# MAK (Serine/threonine-protein kinase MAK), Homo sapiens

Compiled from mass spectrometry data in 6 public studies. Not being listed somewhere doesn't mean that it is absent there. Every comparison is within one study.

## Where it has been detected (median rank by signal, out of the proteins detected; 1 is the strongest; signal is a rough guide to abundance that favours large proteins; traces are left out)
- saliva [no. 690 of 1000 (1 study)]
- iPSC-derived neural stem cells (Homo sapiens with Zika virus) [no. 960 of 1500 (1 study)]
- iPSC-derived neural stem cells (Homo sapiens with Dengue virus) [no. 990 of 1500 (1 study)]
- iPSC-derived neural stem cells [no. 1000 of 1500 (1 study)]
- ovarian tumor [no. 4900 of 8900 (1 study)]
- MCF10A cells [no. 4100 of 6300 (1 study)]

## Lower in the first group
- colon tumour vs non-tumour mucosa, in extracellular vesicles isolated from the interstitium of human colon tissue: 2.4x (n=10)
- Sertoli cell only syndrome vs obstructive azoospermia with normal spermatogenesis, in formalin-fixed paraffin-embedded testis biopsies from men with azoospermia: 9.7x (n=9)
- Sertoli cell only syndrome vs hypospermatogenesis, in formalin-fixed paraffin-embedded testis biopsies from men with azoospermia: 6x (n=9)